## Mus musculus Rps11, Small ribosomal subunit protein uS17 [P62281] (entries 1 to 293 of 586)

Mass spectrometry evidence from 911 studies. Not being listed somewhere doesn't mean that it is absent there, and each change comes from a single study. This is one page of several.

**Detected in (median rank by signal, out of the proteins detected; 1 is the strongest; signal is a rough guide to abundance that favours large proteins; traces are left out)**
  Pfa1 cells: no. 31 of 4100 (1 study)
  tenocytes: no. 47 of 6200 (1 study)
  posterior presomitic mesoderm: no. 71 of 7400 (1 study)
  anterior presomitic mesoderm: no. 75 of 7500 (1 study)
  somites: no. 75 of 7500 (1 study)
  MEF cells: no. 65 of 5100 (1 study)
  lung adenocarcinoma cells: no. 69 of 5500 (1 study)
  cortical projection neurons: no. 39 of 1400 (1 study)
  head: no. 84 of 5800 (1 study)
  immortalized bone marrow-derived macrophages: no. 75 of 4300 (4 studies, 46 to 530)
  Paneth cells: no. 81 of 4600 (1 study)
  Paneth cells (Mus musculus with Salmonella enterica): no. 83 of 4600 (1 study)
  leukemia stem cells: no. 97 of 6100 (2 studies, 48 to 150)
  cancer-associated fibroblasts: no. 97 of 5500 (1 study)
  BMA3.1A7 cells: no. 99 of 5500 (1 study)
  intestinal crypts: no. 82 of 3800 (2 studies, 21 to 140)
  primary myoblasts: no. 98 of 5000 (2 studies, 64 to 130)
  T-cell blasts: no. 90 of 4100 (1 study)
  E0771 cells: no. 110 of 6000 (1 study)
  CLU177 cells: no. 91 of 4100 (1 study)
  Th2 cells: no. 120 of 7200 (2 studies, 87 to 160)
  pluripotent stem cells: no. 130 of 7000 (1 study)
  CD8+ T cells: no. 120 of 6500 (15 studies, middle half 77 to 200)
  C2C12 cells: no. 130 of 7200 (1 study)
  BV-2 cells: no. 120 of 6000 (5 studies, 66 to 340)
  J774A.1 cells: no. 87 of 3200 (2 studies, 64 to 110)
  small cell lung cancer cells: no. 120 of 5700 (1 study)
  blood progenitor cells: no. 140 of 8300 (1 study)
  pancreatic cancer organoids: no. 110 of 5100 (1 study)
  CGR8 cells: no. 120 of 6000 (1 study)
  immortalized macrophages: no. 94 of 3400 (2 studies, 27 to 160)
  hematopoietic progenitor cells: no. 130 of 6600 (1 study)
  blastocyst: no. 110 of 4200 (5 studies, 97 to 1000)
  RAW264.7 cells (Mus musculus with Streptococcus suis): no. 89 of 2800 (1 study)
  cytotoxic T cells: no. 140 of 6600 (5 studies, 120 to 360)
  dorsal root ganglion: no. 160 of 7900 (3 studies, 37 to 1400)
  forebrain excitatory neurons: no. 130 of 4700 (1 study)
  spinal cord macrophages: no. 170 of 8400 (1 study)
  LM3 cells: no. 140 of 5800 (1 study)
  spinal cord stem cell cultures: no. 130 of 4900 (1 study)
  gastruloids: no. 140 of 5000 (1 study)
  embryonic stem cells: no. 140 of 4900 (26 studies, middle half 110 to 200)
  natural killer cells: no. 130 of 4600 (2 studies, 83 to 180)
  IMG microglial cells: no. 170 of 7700 (2 studies, 170 to 180)
  retinal progenitor cells: no. 140 of 4700 (1 study)
  T cells: no. 140 of 5100 (4 studies, 56 to 640)
  3T3-L1 adipocytes: no. 110 of 3000 (1 study)
  Neuro-2a cells: no. 150 of 5200 (4 studies, 88 to 290)
  thymus: no. 180 of 7800 (3 studies, 150 to 220)
  cultured microglia: no. 180 of 7000 (1 study)
  neuroblastoma tumor: no. 200 of 8200 (2 studies, 90 to 300)
  NIH-3T3 cells: no. 140 of 4100 (10 studies, middle half 100 to 180)
  intestinal organoids: no. 150 of 4600 (3 studies, 130 to 290)
  neocortex: no. 160 of 5100 (1 study)
  pancreatic cancer cells: no. 190 of 7100 (1 study)
  colon (Mus musculus with Citrobacter rodentium): no. 150 of 4700 (1 study)
  bone marrow monocytes: no. 140 of 4100 (1 study)
  activated B cells: no. 200 of 7800 (2 studies, 120 to 280)
  spinal cord neural stem cells: no. 170 of 5400 (1 study)
  Ba/F3 cells: no. 160 of 4900 (3 studies, 150 to 170)
  kidney medullary cells: no. 150 of 4200 (1 study)
  embryonic fibroblasts: no. 160 of 4800 (26 studies, middle half 91 to 230)
  mammary tumor cells: no. 120 of 2800 (2 studies, 71 to 170)
  mIMCD-3 cells: no. 170 of 5100 (2 studies, 87 to 250)
  paw skin: no. 200 of 6900 (2 studies, 150 to 250)
  naive CD8+ T cells: no. 170 of 4700 (2 studies, 140 to 200)
  peritoneal macrophages: no. 210 of 6800 (1 study)
  MPC3 cells: no. 130 of 2500 (1 study)
  peritoneal exudate cells: no. 180 of 4700 (1 study)
  MutuDC cells: no. 210 of 6400 (1 study)
  neural stem cells: no. 160 of 3600 (4 studies, 97 to 560)
  pancreatic epithelial cells: no. 200 of 5400 (1 study)
  neural progenitor cells: no. 130 of 2400 (3 studies, 110 to 320)
  Hoxb8 progenitor cells: no. 180 of 4800 (1 study)
  Pfa1 embryonic fibroblasts: no. 120 of 1900 (1 study)
  ovary: no. 230 of 6900 (2 studies, 220 to 230)
  pancreas: no. 140 of 2700 (5 studies, 69 to 390)
  GT1-7 cells: no. 170 of 3700 (1 study)
  preCFU-E bone marrow progenitors: no. 190 of 4400 (1 study)
  Hoxb8-FL cells: no. 140 of 2600 (1 study)
  lineage-negative bone marrow cells: no. 180 of 4000 (1 study)
  CT26 cells: no. 130 of 2100 (1 study)
  splenic red pulp macrophages: no. 230 of 6400 (1 study)
  γδT17 cells: no. 220 of 6100 (1 study)
  Y1 cells: no. 170 of 3400 (1 study)
  bone marrow inflammatory monocytes: no. 240 of 6700 (1 study)
  spleen B cells: no. 220 of 5900 (2 studies, 180 to 270)
  marginal zone B cells: no. 200 of 4900 (1 study)
  induced regulatory T cells: no. 180 of 3800 (1 study)
  splenic marginal zone B cells: no. 210 of 4900 (1 study)
  bone marrow pro/pre-B cells: no. 190 of 4200 (1 study)
  fibroblasts: no. 240 of 6400 (2 studies, 140 to 340)
  Hoxb8-derived macrophages: no. 220 of 5100 (2 studies, 190 to 240)
  lung tumor-derived cells: no. 130 of 1800 (1 study)
  CD4+ T cells: no. 240 of 6100 (9 studies, middle half 210 to 320)
  lung tumor: no. 220 of 5000 (2 studies, 88 to 350)
  RAW264.7 cells: no. 190 of 3800 (6 studies, 120 to 480)
  Th17 cells: no. 210 of 4600 (2 studies, 170 to 260)
  prostate: no. 180 of 3100 (2 studies, 170 to 180)
  bEnd.3 cells: no. 230 of 5300 (2 studies, 230 to 240)
  preosteoclasts: no. 240 of 5600 (1 study)
  primary neurons: no. 230 of 5000 (2 studies, 180 to 280)
  EpH4 cells: no. 140 of 1800 (1 study)
  distal colon: no. 260 of 6000 (1 study)
  osteoclasts: no. 200 of 3400 (1 study)
  embryo: no. 260 of 5400 (2 studies, 53 to 460)
  small intestine: no. 250 of 5200 (3 studies, 240 to 270)
  proximal colon: no. 270 of 5900 (1 study)
  AML12 cells: no. 230 of 4100 (3 studies, 150 to 320)
  pancreatic islets: no. 260 of 5500 (7 studies, 110 to 620)
  muscle stem cells: no. 270 of 5900 (2 studies, 160 to 380)
  embryonic cerebral cortex: no. 280 of 6200 (2 studies, 260 to 300)
  calvaria: no. 250 of 4600 (1 study)
  ear dermis: no. 170 of 2000 (1 study)
  Hepa 1-6 cells: no. 300 of 6100 (2 studies, 270 to 320)
  C2C12 myotubes: no. 230 of 3700 (4 studies, 60 to 420)
  spermatogonia: no. 300 of 5900 (2 studies, 280 to 320)
  gastric epithelial cells: no. 260 of 4400 (1 study)
  intestinal epithelial cells: no. 330 of 7300 (1 study)
  cecum: no. 260 of 4200 (1 study)
  kidney glomerulus: no. 370 of 8800 (1 study)
  morula: no. 200 of 2400 (4 studies, 140 to 930)
  calvarial osteoblasts: no. 280 of 4800 (1 study)
  stomach: no. 350 of 7700 (3 studies, 230 to 730)
  activated CD4+ T cells: no. 270 of 4600 (2 studies, 210 to 330)
  spleen: no. 310 of 6100 (13 studies, middle half 170 to 480)
  back skin dermis: no. 180 of 1900 (1 study)
  spermatocytes: no. 340 of 7000 (1 study)
  lymph node T cells: no. 350 of 7000 (1 study)
  bone marrow-derived dendritic cells: no. 230 of 2900 (2 studies, 200 to 250)
  lens: no. 240 of 3100 (2 studies, 220 to 250)
  preMegE bone marrow progenitors: no. 280 of 4200 (1 study)
  cardiac outflow tract: no. 340 of 6200 (1 study)
  bone marrow-derived dendritic cells (Mus musculus with Murine coronavirus): no. 220 of 2600 (1 study)
  skin: no. 220 of 2600 (4 studies, 160 to 300)
  fetal liver HSPCs: no. 270 of 3800 (1 study)
  hippocampal CA pyramidal cell layer: no. 270 of 3800 (1 study)
  J774A.1 cells (Mus musculus with Mycobacterium smegmatis): no. 91 of 430 (1 study)
  activated splenocytes: no. 310 of 5000 (1 study)
  alveolar macrophages: no. 280 of 4000 (1 study)
  back skin: no. 270 of 3600 (1 study)
  iKras PDAC cells: no. 320 of 5100 (1 study)
  bone marrow-derived macrophages (Mus musculus with Mycobacterium avium): no. 210 of 2100 (1 study)
  LLC cells: no. 340 of 5500 (1 study)
  MC3T3 cells: no. 100 of 480 (1 study)
  kidney abscess (Mus musculus with Staphylococcus aureus): no. 210 of 2100 (1 study)
  pelvis: no. 370 of 6100 (1 study)
  tail tendon: no. 230 of 2300 (1 study)
  cortical neurons: no. 340 of 4900 (9 studies, middle half 210 to 720)
  liver-recruited macrophages: no. 330 of 4600 (1 study)
  colon: no. 280 of 3300 (12 studies, middle half 240 to 350)
  RIL-175 cells: no. 220 of 1900 (1 study)
  forearm bone: no. 400 of 6400 (1 study)
  thoracic aorta: no. 440 of 7900 (1 study)
  B16-F10 cells: no. 440 of 7400 (1 study)
  lymph node fibroblastic reticular cells: no. 270 of 2800 (1 study)
  bone marrow: no. 260 of 2600 (5 studies, 160 to 610)
  skin fibroblasts: no. 380 of 5400 (1 study)
  bone marrow neutrophils: no. 330 of 4000 (3 studies, 270 to 490)
  muscle-tendon junction: no. 300 of 3400 (1 study)
  macrophages: no. 380 of 5500 (2 studies, 310 to 460)
  reprogrammed hepatocytes: no. 320 of 3800 (1 study)
  colon crypt stem cells: no. 210 of 1600 (1 study)
  hippocampal neurons: no. 450 of 7300 (2 studies, 220 to 670)
  nucleus pulposus: no. 340 of 4300 (1 study)
  mast cells: no. 430 of 6600 (1 study)
  submandibular gland: no. 330 of 3900 (1 study)
  Purkinje cells: no. 270 of 2600 (1 study)
  ileum (Mus musculus with Schistosoma mansoni): no. 180 of 1100 (1 study)
  mesangial cells: no. 320 of 3500 (1 study)
  pericytes: no. 390 of 5000 (1 study)
  ileum: no. 220 of 1600 (3 studies, 180 to 910)
  glomerular endothelial cells: no. 350 of 4000 (1 study)
  glomerulus: no. 370 of 4200 (5 studies, 260 to 780)
  olfactory bulb: no. 420 of 5200 (2 studies, 310 to 530)
  adipose tissue: no. 480 of 6500 (1 study)
  sublingual gland: no. 370 of 3900 (1 study)
  granulosa cells: no. 340 of 3200 (1 study)
  B16 cells: no. 440 of 5600 (1 study)
  gonadal white adipocytes: no. 520 of 7600 (1 study)
  colon absorptive progenitor cells: no. 240 of 1600 (1 study)
  kidney tubules: no. 470 of 6100 (2 studies, 430 to 510)
  jejunum: no. 410 of 4500 (4 studies, 180 to 470)
  LSK hematopoietic stem and progenitor cells: no. 240 of 1500 (1 study)
  abscess interface (Mus musculus with Staphylococcus aureus): no. 290 of 2200 (1 study)
  hematopoietic stem cells: no. 240 of 1500 (3 studies, 140 to 790)
  microglia: no. 480 of 5600 (10 studies, middle half 210 to 780)
  colon secretory progenitor cells: no. 220 of 1100 (1 study)
  type II pneumocytes: no. 260 of 1600 (1 study)
  AML cells: no. 490 of 5600 (1 study)
  pre-B cells: no. 360 of 3000 (2 studies, 130 to 590)
  B cells: no. 520 of 6000 (3 studies, 170 to 2200)
  bone marrow-derived macrophages: no. 400 of 3600 (13 studies, middle half 230 to 630)
  splenic CD4+ T cells: no. 270 of 1700 (1 study)
  cornea: no. 210 of 1000 (2 studies, 110 to 320)
  intestine: no. 520 of 6000 (4 studies, 300 to 920)
  extensor digitorum longus muscle: no. 390 of 3400 (2 studies, 380 to 400)
  inhibitory forebrain neurons: no. 420 of 3800 (1 study)
  late 1-cell embryo: no. 500 of 5200 (2 studies, 370 to 630)
  round spermatids: no. 540 of 6100 (2 studies, 490 to 590)
  liver: no. 460 of 4300 (97 studies, middle half 340 to 640)
  colonic mucus: no. 270 of 1500 (1 study)
  brainstem: no. 490 of 5000 (2 studies, 470 to 510)
  tendon: no. 340 of 2300 (3 studies, 66 to 800)
  reticulocytes: no. 310 of 2000 (1 study)
  lung: no. 510 of 5000 (21 studies, middle half 400 to 1100)
  forepaw: no. 420 of 3500 (1 study)
  MH22a cells: no. 580 of 6300 (1 study)
  8-cell embryo: no. 360 of 2400 (3 studies, 270 to 600)
  dentate gyrus granule cell layer: no. 450 of 3700 (1 study)
  pancreatic beta cells: no. 380 of 2700 (2 studies, 270 to 500)
  colon enterocytes: no. 280 of 1500 (1 study)
  metaphase II oocytes: no. 300 of 1600 (1 study)
  colon epithelial cells: no. 510 of 4700 (5 studies, 120 to 910)
  cecal submucosal edema: no. 340 of 2100 (1 study)
  femur: no. 460 of 3700 (2 studies, 430 to 490)
  C2C12 myoblasts: no. 320 of 1700 (1 study)
  frontal cortex: no. 570 of 5400 (2 studies, 540 to 590)
  N9 microglia: no. 620 of 6300 (1 study)
  cortical GFP-negative cells: no. 490 of 3900 (2 studies, 480 to 500)
  KP-1 cells: no. 470 of 3600 (1 study)
  NCU10K cells: no. 470 of 3600 (1 study)
  MIN6 cells: no. 590 of 5600 (2 studies, 400 to 780)
  testis: no. 570 of 5200 (9 studies, middle half 450 to 880)
  cardiac endothelial cells: no. 370 of 2100 (1 study)
  saliva: no. 420 of 2700 (1 study)
  soleus muscle: no. 520 of 4200 (7 studies, 290 to 1700)
  small intestine epithelium: no. 520 of 4200 (2 studies, 480 to 560)
  epididymal white adipose tissue: no. 560 of 4800 (5 studies, 250 to 1100)
  TtT/GF cells: no. 360 of 2000 (1 study)
  neural retina: no. 640 of 6200 (2 studies, 480 to 790)
  glomeruli: no. 800 of 9700 (1 study)
  kidney cortex: no. 340 of 1800 (1 study)
  aortic root: no. 400 of 2400 (1 study)
  liver sinusoidal endothelial cells: no. 660 of 6500 (1 study)
  embryo head: no. 710 of 7400 (1 study)
  cerebellum: no. 570 of 4500 (10 studies, middle half 470 to 850)
  subcutaneous adipose tissue: no. 670 of 6200 (2 studies, 640 to 700)
  muscle: no. 500 of 3500 (1 study)
  lens fiber cells: no. 410 of 2300 (1 study)
  right ventricle: no. 600 of 4800 (4 studies, 540 to 1200)
  blood basophils: no. 530 of 3700 (1 study)
  colon tuft cells: no. 250 of 830 (1 study)
  MII oocytes: no. 630 of 5200 (3 studies, 380 to 1000)
  pulmonary artery smooth muscle cells: no. 420 of 2200 (1 study)
  hepatocytes: no. 560 of 3900 (5 studies, 82 to 2200)
  brain endothelial cells: no. 590 of 4300 (5 studies, 280 to 840)
  left ventricle: no. 610 of 4700 (6 studies, 580 to 1200)
  Hoxb8-derived neutrophils: no. 560 of 3900 (1 study)
  oocytes: no. 480 of 2800 (6 studies, 45 to 790)
  cortical thymic epithelial cells: no. 490 of 2900 (1 study)
  quadriceps muscle: no. 510 of 3100 (3 studies, 350 to 1000)
  midbrain: no. 650 of 5100 (1 study)
  gastrocnemius muscle: no. 510 of 3100 (6 studies, 410 to 810)
  kidney: no. 630 of 4600 (29 studies, middle half 460 to 1200)
  large intestine: no. 800 of 7300 (1 study)
  subcutaneous white adipose tissue: no. 740 of 6100 (3 studies, 600 to 2800)
  late 2-cell embryo: no. 680 of 5200 (2 studies, 530 to 830)
  cortical neurons (Mus musculus with West Nile virus): no. 660 of 4800 (1 study)
  naive CD4+ T cells: no. 560 of 3500 (4 studies, 180 to 1000)
  bone marrow stromal cells: no. 270 of 800 (1 study)
  flexor digitorum brevis muscle: no. 390 of 1700 (1 study)
  activated T cells: no. 460 of 2300 (1 study)
  hepatocellular carcinoma tumor: no. 330 of 1100 (1 study)
  NSC-34 cells: no. 790 of 6300 (1 study)
  skeletal muscle: no. 570 of 3200 (16 studies, middle half 460 to 850)
  peritoneal mast cells: no. 680 of 4700 (1 study)
  hippocampal graft (Homo sapiens with Mus musculus): no. 890 of 7600 (1 study)
  KPK cells: no. 620 of 3700 (1 study)
  germinal vesicle oocytes: no. 630 of 3800 (2 studies, 260 to 1000)
  alveolar type 2 cells: no. 630 of 3700 (1 study)
  cultured hippocampal neurons: no. 690 of 4400 (1 study)
  thalamus: no. 1000 of 8800 (1 study)
  visceral adipose tissue: no. 870 of 6300 (2 studies, 700 to 1000)
  synovial fluid: no. 490 of 2000 (1 study)
  4-cell embryo: no. 500 of 2000 (3 studies, 410 to 970)
  brown adipose tissue: no. 690 of 3800 (12 studies, middle half 590 to 800)
  kidney (Mus musculus with Mouse kidney parvovirus): no. 510 of 2100 (1 study)
  muscle satellite cells: no. 580 of 2700 (1 study)
  prefrontal cortex: no. 850 of 5600 (4 studies, 440 to 1500)
  podocytes: no. 840 of 5500 (2 studies, 290 to 1400)
  right atrium: no. 850 of 5500 (2 studies, 800 to 890)
  left atrium: no. 830 of 5300 (2 studies, 770 to 900)
  motor cortex: no. 520 of 2100 (1 study)
  hepatoma cells: no. 1100 of 8600 (1 study)
  ventral tegmental area: no. 660 of 3200 (1 study)
  periodontal ligament: no. 260 of 500 (1 study)
  colon epithelium (Mus musculus with Citrobacter rodentium): no. 940 of 6300 (1 study)
  tibialis anterior muscle: no. 530 of 2000 (3 studies, 530 to 1000)
  medial prefrontal cortex: no. 590 of 2400 (1 study)
  cortical astrocytes: no. 770 of 3900 (2 studies, 410 to 1100)
  suprachiasmatic nucleus: no. 480 of 1500 (1 study)
  retina: no. 760 of 3800 (14 studies, middle half 580 to 880)